# Tnks (Poly [ADP-ribose] polymerase), Rattus norvegicus

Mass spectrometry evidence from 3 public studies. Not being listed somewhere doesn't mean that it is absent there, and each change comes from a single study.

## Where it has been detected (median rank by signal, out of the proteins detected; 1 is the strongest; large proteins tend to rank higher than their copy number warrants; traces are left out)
  bone marrow mesenchymal stromal cells  rank 790 of 7300 (1 study)
  INS-1E cells  rank 2900 of 10000 (1 study)

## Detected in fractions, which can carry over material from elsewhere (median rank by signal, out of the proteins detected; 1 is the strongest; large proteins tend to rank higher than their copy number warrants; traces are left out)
  INS-1E cells, nucleus  rank 1900 of 9300 (1 study)
  INS-1E cells, cytoplasm  rank 1800 of 6800 (1 study)

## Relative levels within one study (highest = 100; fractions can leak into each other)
  fractions of INS-1E cells: nucleus 100, cytoplasm 92, whole 49, membranes 26

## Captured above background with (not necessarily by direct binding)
  anti-AKAP2 immunoprecipitations from primary rat cardiac fibroblasts; AKAP2 immunoprecipitation vs control IgG: quantified only in AKAP2 IP (n=3)

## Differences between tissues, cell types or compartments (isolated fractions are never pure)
  Rattus norvegicus INS-1E cells; membrane fraction vs total lysate: 2.2× lower (n=3)
  Rattus norvegicus INS-1E cells; nucleus vs total lysate: 2× higher (n=3)